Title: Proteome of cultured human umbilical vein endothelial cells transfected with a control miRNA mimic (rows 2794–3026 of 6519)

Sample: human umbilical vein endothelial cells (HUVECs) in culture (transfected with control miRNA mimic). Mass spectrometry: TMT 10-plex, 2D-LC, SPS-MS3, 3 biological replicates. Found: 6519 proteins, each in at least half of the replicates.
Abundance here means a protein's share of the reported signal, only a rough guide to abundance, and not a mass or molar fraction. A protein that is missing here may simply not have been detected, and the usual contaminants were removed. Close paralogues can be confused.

EIF2B4 (Translation initiation factor eIF2B subunit delta) [Q9UI10]: 34 ppm; SOAT1 (Sterol O-acyltransferase 1) [P35610]: 34 ppm; IKBKB (Inhibitor of nuclear factor kappa-B kinase subunit beta) [O14920]: 34 ppm; PRSS23 (Serine protease 23) [O95084]: 34 ppm; SCARF1 (Scavenger receptor class F member 1) [Q14162]: 34 ppm; FAR2 (Fatty acyl-CoA reductase 2) [Q96K12]: 34 ppm; PIGS (GPI-anchor transamidase component PIGS) [Q96S52]: 34 ppm; GADD45GIP1 (Large ribosomal subunit protein mL64) [Q8TAE8]: 34 ppm; CNPY4 (Protein canopy homolog 4) [Q8N129]: 34 ppm; ARPIN (Arpin) [Q7Z6K5]: 34 ppm; ERLEC1 (Endoplasmic reticulum lectin 1) [Q96DZ1]: 34 ppm; ABI1 (Abl interactor 1) [Q8IZP0]: 34 ppm; PPIL2 (RING-type E3 ubiquitin-protein ligase PPIL2) [Q13356]: 34 ppm; FREM1 (FRAS1-related extracellular matrix protein 1) [Q5H8C1]: 34 ppm; HS1BP3 (HCLS1-binding protein 3) [Q53T59]: 34 ppm; DECR2 (Peroxisomal 2,4-dienoyl-CoA reductase [(3E)-enoyl-CoA-producing]) [Q9NUI1]: 34 ppm; PPP4C (Serine/threonine-protein phosphatase 4 catalytic subunit) [P60510]: 34 ppm.
YAP1 (Transcriptional coactivator YAP1) [P46937]: 34 ppm; PAK1IP1 (p21-activated protein kinase-interacting protein 1) [Q9NWT1]: 34 ppm; ARMC6 (Armadillo repeat-containing protein 6) [Q6NXE6]: 34 ppm; ASNS (Asparagine synthetase [glutamine-hydrolyzing]) [P08243]: 34 ppm; BIRC6 (Dual E2 ubiquitin-conjugating enzyme/E3 ubiquitin-protein ligase BIRC6) [Q9NR09]: 34 ppm; LTN1 (E3 ubiquitin-protein ligase listerin) [O94822]: 34 ppm; TOR2A (Torsin-2A) [Q5JU69]: 34 ppm; ISY1 (Pre-mRNA-splicing factor ISY1 homolog) [Q9ULR0]: 34 ppm; DDX19A (ATP-dependent RNA helicase DDX19A) [Q9NUU7]: 34 ppm; LZIC (Protein LZIC) [Q8WZA0]: 34 ppm; EDC3 (Enhancer of mRNA-decapping protein 3) [Q96F86]: 34 ppm; LRRC57 (Leucine-rich repeat-containing protein 57) [Q8N9N7]: 34 ppm; CD151 (CD151 antigen) [P48509]: 33 ppm; DYNLL2 (Dynein light chain 2, cytoplasmic) [Q96FJ2]: 33 ppm; SLFN5 (Schlafen family member 5) [Q08AF3]: 33 ppm; MICOS13 (MICOS complex subunit MIC13) [Q5XKP0]: 33 ppm; GATAD2B (Transcriptional repressor p66-beta) [Q8WXI9]: 33 ppm.
TUBA4A (Tubulin alpha-4A chain) [P68366]: 33 ppm; RASA3 (Ras GTPase-activating protein 3) [Q14644]: 33 ppm; SMNDC1 (Survival of motor neuron-related-splicing factor 30) [O75940]: 33 ppm; RBM3 (RNA-binding protein 3) [P98179]: 33 ppm; UBXN6 (UBX domain-containing protein 6) [Q9BZV1]: 33 ppm; CCDC146 (Coiled-coil domain-containing protein 146) [Q8IYE0]: 33 ppm; ARMC8 (Armadillo repeat-containing protein 8) [Q8IUR7]: 33 ppm; STRIP1 (Striatin-interacting protein 1) [Q5VSL9]: 33 ppm; CPLX3 (Complexin-3) [Q8WVH0]: 33 ppm; RTF1 (RNA polymerase-associated protein RTF1 homolog) [Q92541]: 33 ppm; HDAC7 (Histone deacetylase 7) [Q8WUI4]: 33 ppm; FAF1 (FAS-associated factor 1) [Q9UNN5]: 33 ppm; CCDC178 (Coiled-coil domain-containing protein 178) [Q5BJE1]: 33 ppm; COPS7A (COP9 signalosome complex subunit 7a) [Q9UBW8]: 33 ppm; SARS2 (Serine--tRNA ligase, mitochondrial) [Q9NP81]: 33 ppm; VKORC1L1 (Vitamin K epoxide reductase complex subunit 1-like protein 1) [Q8N0U8]: 33 ppm; SRGN (Serglycin) [P10124]: 33 ppm.
GMDS (GDP-mannose 4,6 dehydratase) [O60547]: 33 ppm; PRKAB1 (5'-AMP-activated protein kinase subunit beta-1) [Q9Y478]: 33 ppm; POGLUT1 (Protein O-glucosyltransferase 1) [Q8NBL1]: 33 ppm; ELMO1 (Engulfment and cell motility protein 1) [Q92556]: 33 ppm; QSOX1 (Sulfhydryl oxidase 1) [O00391]: 33 ppm; ZMAT2 (Zinc finger matrin-type protein 2) [Q96NC0]: 33 ppm; STARD13 (StAR-related lipid transfer protein 13) [Q9Y3M8]: 33 ppm; GCDH (Glutaryl-CoA dehydrogenase, mitochondrial) [Q92947]: 33 ppm; CHMP1A (Charged multivesicular body protein 1a) [Q9HD42]: 33 ppm; SLC38A2 (Sodium-coupled neutral amino acid symporter 2) [Q96QD8]: 33 ppm; ROBO4 (Roundabout homolog 4) [Q8WZ75]: 33 ppm; DNTTIP2 (Deoxynucleotidyltransferase terminal-interacting protein 2) [Q5QJE6]: 33 ppm; ZNF622 (Cytoplasmic 60S subunit biogenesis factor ZNF622) [Q969S3]: 33 ppm; TPMT (Thiopurine S-methyltransferase) [P51580]: 32 ppm; RBM34 (RNA-binding protein 34) [P42696]: 32 ppm; PRKRA (Interferon-inducible double-stranded RNA-dependent protein kinase activator A) [O75569]: 32 ppm; OVCA2 (Esterase OVCA2) [Q8WZ82]: 32 ppm.
AAAS (Aladin) [Q9NRG9]: 32 ppm; DLGAP4 (Disks large-associated protein 4) [Q9Y2H0]: 32 ppm; TRIM16 (Tripartite motif-containing protein 16) [O95361]: 32 ppm; ADD3 (Gamma-adducin) [Q9UEY8]: 32 ppm; AUP1 (Lipid droplet-regulating VLDL assembly factor AUP1) [Q9Y679]: 32 ppm; VPS41 (Vacuolar protein sorting-associated protein 41 homolog) [P49754]: 32 ppm; STIM1 (Stromal interaction molecule 1) [Q13586]: 32 ppm; NPTN (Neuroplastin) [Q9Y639]: 32 ppm; GPKOW (G-patch domain and KOW motifs-containing protein) [Q92917]: 32 ppm; SAR1B (Small COPII coat GTPase SAR1B) [Q9Y6B6]: 32 ppm; METTL14 (N(6)-adenosine-methyltransferase non-catalytic subunit METTL14) [Q9HCE5]: 32 ppm; UPF3B (Regulator of nonsense transcripts 3B) [Q9BZI7]: 32 ppm; FAH (Fumarylacetoacetase) [P16930]: 32 ppm; NCAPH (Condensin complex subunit 2) [Q15003]: 32 ppm; MXRA7 (Matrix-remodeling-associated protein 7) [P84157]: 32 ppm; KLHL4 (Kelch-like protein 4) [Q9C0H6]: 32 ppm; PTDSS1 (Phosphatidylserine synthase 1) [P48651]: 32 ppm.
SPATS2L (SPATS2-like protein) [Q9NUQ6]: 32 ppm; VIRMA (Protein virilizer homolog) [Q69YN4]: 32 ppm; GUK1 (Guanylate kinase) [Q16774]: 32 ppm; MBD2 (Methyl-CpG-binding domain protein 2) [Q9UBB5]: 32 ppm; TCP11L1 (T-complex protein 11-like protein 1) [Q9NUJ3]: 32 ppm; MIPEP (Mitochondrial intermediate peptidase) [Q99797]: 32 ppm; ATG4B (Cysteine protease ATG4B) [Q9Y4P1]: 32 ppm; MRPL13 (Large ribosomal subunit protein uL13m) [Q9BYD1]: 32 ppm; SRC (Proto-oncogene tyrosine-protein kinase Src) [P12931]: 31 ppm; MRPS16 (Small ribosomal subunit protein bS16m) [Q9Y3D3]: 31 ppm; CTR9 (RNA polymerase-associated protein CTR9 homolog) [Q6PD62]: 31 ppm; SDAD1 (Protein SDA1 homolog) [Q9NVU7]: 31 ppm; MINPP1 (Multiple inositol polyphosphate phosphatase 1) [Q9UNW1]: 31 ppm; C3orf33 (Protein C3orf33) [Q6P1S2]: 31 ppm; SCAMP1 (Secretory carrier-associated membrane protein 1) [O15126]: 31 ppm; NDUFB5 (NADH dehydrogenase [ubiquinone] 1 beta subcomplex subunit 5, mitochondrial) [O43674]: 31 ppm; DIAPH2 (Protein diaphanous homolog 2) [O60879]: 31 ppm.
TNFRSF10B (Tumor necrosis factor receptor superfamily member 10B) [O14763]: 31 ppm; UBE2G1 (Ubiquitin-conjugating enzyme E2 G1) [P62253]: 31 ppm; COMMD4 (COMM domain-containing protein 4) [Q9H0A8]: 31 ppm; TRMT112 (Multifunctional methyltransferase subunit TRM112-like protein) [Q9UI30]: 31 ppm; CDC34 (Ubiquitin-conjugating enzyme E2 R1) [P49427]: 31 ppm; H1-1 (Histone H1.1) [Q02539]: 31 ppm; NIF3L1 (NIF3-like protein 1) [Q9GZT8]: 31 ppm; UTP18 (U3 small nucleolar RNA-associated protein 18 homolog) [Q9Y5J1]: 31 ppm; MRPS25 (Small ribosomal subunit protein mS25) [P82663]: 31 ppm; CPD (Carboxypeptidase D) [O75976]: 31 ppm; ACP2 (Lysosomal acid phosphatase) [P11117]: 31 ppm; FSBP (Fibrinogen silencer-binding protein) [O95073]: 31 ppm; LIMS3 (LIM and senescent cell antigen-like-containing domain protein 3) [P0CW19]: 31 ppm; FLYWCH2 (FLYWCH family member 2) [Q96CP2]: 31 ppm; ERCC3 (General transcription and DNA repair factor IIH helicase/translocase subunit XPB) [P19447]: 31 ppm; ABLIM1 (Actin-binding LIM protein 1) [O14639]: 31 ppm; PPP2CB (Serine/threonine-protein phosphatase 2A catalytic subunit beta isoform) [P62714]: 31 ppm.
MRPL32 (Large ribosomal subunit protein bL32m) [Q9BYC8]: 31 ppm; SDHC (Succinate dehydrogenase cytochrome b560 subunit, mitochondrial) [Q99643]: 31 ppm; FGD4 (FYVE, RhoGEF and PH domain-containing protein 4) [Q96M96]: 31 ppm; COX7C (Cytochrome c oxidase subunit 7C, mitochondrial) [P15954]: 31 ppm; NHP2 (H/ACA ribonucleoprotein complex subunit 2) [Q9NX24]: 31 ppm; PSMB8 (Proteasome subunit beta type-8) [P28062]: 31 ppm; CYBC1 (Cytochrome b-245 chaperone 1) [Q9BQA9]: 31 ppm; CETN2 (Centrin-2) [P41208]: 31 ppm; SPPL2A (Signal peptide peptidase-like 2A) [Q8TCT8]: 31 ppm; DHX37 (Probable ATP-dependent RNA helicase DHX37) [Q8IY37]: 31 ppm; ENOPH1 (Enolase-phosphatase E1) [Q9UHY7]: 31 ppm; SMN1 (Survival motor neuron protein) [Q16637]: 31 ppm; PNPLA6 (Patatin-like phospholipase domain-containing protein 6) [Q8IY17]: 31 ppm; DDX50 (ATP-dependent RNA helicase DDX50) [Q9BQ39]: 31 ppm; ACBD6 (Acyl-CoA-binding domain-containing protein 6) [Q9BR61]: 30 ppm; WNK1 (Serine/threonine-protein kinase WNK1) [Q9H4A3]: 30 ppm; EXOSC4 (Exosome complex component RRP41) [Q9NPD3]: 30 ppm.
SORBS3 (Vinexin) [O60504]: 30 ppm; CYP51A1 (Lanosterol 14-alpha demethylase) [Q16850]: 30 ppm; ZDHHC13 (Palmitoyltransferase ZDHHC13) [Q8IUH4]: 30 ppm; WLS (Protein wntless homolog) [Q5T9L3]: 30 ppm; WDR74 (WD repeat-containing protein 74) [Q6RFH5]: 30 ppm; AATF (Protein AATF) [Q9NY61]: 30 ppm; MKI67 (Proliferation marker protein Ki-67) [P46013]: 30 ppm; AARS2 (Alanine--tRNA ligase, mitochondrial) [Q5JTZ9]: 30 ppm; RNF214 (RING finger protein 214) [Q8ND24]: 30 ppm; U2AF1 (Splicing factor U2AF 35 kDa subunit) [Q01081]: 30 ppm; NKRF (NF-kappa-B-repressing factor) [O15226]: 30 ppm; BCKDHA (2-oxoisovalerate dehydrogenase subunit alpha, mitochondrial) [P12694]: 30 ppm; CDK5 (Cyclin-dependent kinase 5) [Q00535]: 30 ppm; LCMT1 (Leucine carboxyl methyltransferase 1) [Q9UIC8]: 30 ppm; COX7B (Cytochrome c oxidase subunit 7B, mitochondrial) [P24311]: 30 ppm; TYMS (Thymidylate synthase) [P04818]: 30 ppm; IDI1 (Isopentenyl-diphosphate Delta-isomerase 1) [Q13907]: 30 ppm.
DIS3L2 (DIS3-like exonuclease 2) [Q8IYB7]: 30 ppm; GNPAT (Dihydroxyacetone phosphate acyltransferase) [O15228]: 30 ppm; AKAP8L (A-kinase anchor protein 8-like) [Q9ULX6]: 30 ppm; OTUD4 (OTU domain-containing protein 4) [Q01804]: 30 ppm; ANKRD17 (Ankyrin repeat domain-containing protein 17) [O75179]: 30 ppm; POLR1D (DNA-directed RNA polymerases I and III subunit RPAC2) [Q9Y2S0]: 30 ppm; MRPL14 (Large ribosomal subunit protein uL14m) [Q6P1L8]: 30 ppm; NUP35 (Nucleoporin NUP35) [Q8NFH5]: 30 ppm; MRPL22 (Large ribosomal subunit protein uL22m) [Q9NWU5]: 30 ppm; FABP4 (Fatty acid-binding protein, adipocyte) [P15090]: 30 ppm; NAA35 (N-alpha-acetyltransferase 35, NatC auxiliary subunit) [Q5VZE5]: 30 ppm; CTHRC1 (Collagen triple helix repeat-containing protein 1) [Q96CG8]: 30 ppm; LSM14A (Protein LSM14 homolog A) [Q8ND56]: 30 ppm; MRPL58 (Large ribosomal subunit protein mL62) [Q14197]: 30 ppm; HSD17B11 (Estradiol 17-beta-dehydrogenase 11) [Q8NBQ5]: 30 ppm; WASL (Actin nucleation-promoting factor WASL) [O00401]: 30 ppm; BECN1 (Beclin-1) [Q14457]: 30 ppm.
KLHL11 (Kelch-like protein 11) [Q9NVR0]: 30 ppm; FXR2 (RNA-binding protein FXR2) [P51116]: 30 ppm; MRI1 (Methylthioribose-1-phosphate isomerase) [Q9BV20]: 30 ppm; SMPD4 (Sphingomyelin phosphodiesterase 4) [Q9NXE4]: 29 ppm; SLC7A5 (Large neutral amino acids transporter small subunit 1) [Q01650]: 29 ppm; CTPS2 (CTP synthase 2) [Q9NRF8]: 29 ppm; YIPF3 (Protein YIPF3) [Q9GZM5]: 29 ppm; ERBIN (Erbin) [Q96RT1]: 29 ppm; BAZ1A (Bromodomain adjacent to zinc finger domain protein 1A) [Q9NRL2]: 29 ppm; HEATR3 (HEAT repeat-containing protein 3) [Q7Z4Q2]: 29 ppm; PPAN (Suppressor of SWI4 1 homolog) [Q9NQ55]: 29 ppm; FARS2 (Phenylalanine--tRNA ligase, mitochondrial) [O95363]: 29 ppm; DDRGK1 (DDRGK domain-containing protein 1) [Q96HY6]: 29 ppm; GSTCD (Glutathione S-transferase C-terminal domain-containing protein) [Q8NEC7]: 29 ppm; GOSR1 (Golgi SNAP receptor complex member 1) [O95249]: 29 ppm; GIT2 (ARF GTPase-activating protein GIT2) [Q14161]: 29 ppm; PHF6 (PHD finger protein 6) [Q8IWS0]: 29 ppm.
RBBP9 (Serine hydrolase RBBP9) [O75884]: 29 ppm; ZCCHC8 (Zinc finger CCHC domain-containing protein 8) [Q6NZY4]: 29 ppm; RFC3 (Replication factor C subunit 3) [P40938]: 29 ppm; ZNF428 (Zinc finger protein 428) [Q96B54]: 29 ppm; TFPI (Tissue factor pathway inhibitor) [P10646]: 29 ppm; SNAPIN (SNARE-associated protein Snapin) [O95295]: 29 ppm; PYCARD (Apoptosis-associated speck-like protein containing a CARD) [Q9ULZ3]: 29 ppm; EMC8 (ER membrane protein complex subunit 8) [O43402]: 29 ppm; OGFR (Opioid growth factor receptor) [Q9NZT2]: 29 ppm; CPSF3 (Cleavage and polyadenylation specificity factor subunit 3) [Q9UKF6]: 29 ppm; MFF (Mitochondrial fission factor) [Q9GZY8]: 29 ppm; ERG (Transcriptional regulator ERG) [P11308]: 29 ppm; SS18 (Protein SSXT) [Q15532]: 29 ppm; TBL1XR1 (F-box-like/WD repeat-containing protein TBL1XR1) [Q9BZK7]: 29 ppm; PTPRF (Receptor-type tyrosine-protein phosphatase F) [P10586]: 29 ppm; EXOSC2 (Exosome complex component RRP4) [Q13868]: 29 ppm; RBM7 (RNA-binding protein 7) [Q9Y580]: 28 ppm.
SCAMP2 (Secretory carrier-associated membrane protein 2) [O15127]: 28 ppm; DIDO1 (Death-inducer obliterator 1) [Q9BTC0]: 28 ppm; SNF8 (Vacuolar-sorting protein SNF8) [Q96H20]: 28 ppm; QSOX2 (Sulfhydryl oxidase 2) [Q6ZRP7]: 28 ppm; TKFC (Triokinase/FMN cyclase) [Q3LXA3]: 28 ppm; MED20 (Mediator of RNA polymerase II transcription subunit 20) [Q9H944]: 28 ppm; MT2A (Metallothionein-2) [P02795]: 28 ppm; DDX20 (Probable ATP-dependent RNA helicase DDX20) [Q9UHI6]: 28 ppm; TBC1D9B (TBC1 domain family member 9B) [Q66K14]: 28 ppm; PTPRK (Receptor-type tyrosine-protein phosphatase kappa) [Q15262]: 28 ppm; VPS53 (Vacuolar protein sorting-associated protein 53 homolog) [Q5VIR6]: 28 ppm; SH3BGRL2 (SH3 domain-binding glutamic acid-rich-like protein 2) [Q9UJC5]: 28 ppm; WDR26 (WD repeat-containing protein 26) [Q9H7D7]: 28 ppm; ABI3 (ABI gene family member 3) [Q9P2A4]: 28 ppm; MGAT2 (Alpha-1,6-mannosyl-glycoprotein 2-beta-N-acetylglucosaminyltransferase) [Q10469]: 28 ppm; NUP85 (Nuclear pore complex protein Nup85) [Q9BW27]: 28 ppm; SIGMAR1 (Sigma non-opioid intracellular receptor 1) [Q99720]: 28 ppm.
PPP4R3A (Serine/threonine-protein phosphatase 4 regulatory subunit 3A) [Q6IN85]: 28 ppm; THOC1 (THO complex subunit 1) [Q96FV9]: 28 ppm; NOP9 (Nucleolar protein 9) [Q86U38]: 28 ppm; C4BPA (C4b-binding protein alpha chain) [P04003]: 28 ppm; SNX27 (Sorting nexin-27) [Q96L92]: 28 ppm; TP53I11 (Tumor protein p53-inducible protein 11) [O14683]: 28 ppm; PAAF1 (Proteasomal ATPase-associated factor 1) [Q9BRP4]: 28 ppm; SGPL1 (Sphingosine-1-phosphate lyase 1) [O95470]: 28 ppm; ERCC6 (DNA excision repair protein ERCC-6) [Q03468]: 28 ppm; VPS11 (Vacuolar protein sorting-associated protein 11 homolog) [Q9H270]: 28 ppm; CCZ1B (Vacuolar fusion protein CCZ1 homolog B) [P86790]: 28 ppm; PAPOLA (Poly(A) polymerase alpha) [P51003]: 28 ppm.